Chlamydomonas reinhardtii CHLRE_13g584200v5 Uncharacterized protein

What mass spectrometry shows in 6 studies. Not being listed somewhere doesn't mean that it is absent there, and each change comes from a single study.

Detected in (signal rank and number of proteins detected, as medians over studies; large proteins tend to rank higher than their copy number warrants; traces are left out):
• cultured cells: rank 1800 of 2800 (5 studies, 580 to 3600)

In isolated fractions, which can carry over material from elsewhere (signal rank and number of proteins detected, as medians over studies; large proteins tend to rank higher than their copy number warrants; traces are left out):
• cultured cells, extracellular vesicles: rank 410 of 1400 (1 study)

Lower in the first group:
• stt7 knockout vs wild type — Chlamydomonas reinhardtii cells — 2.3-fold (n=4)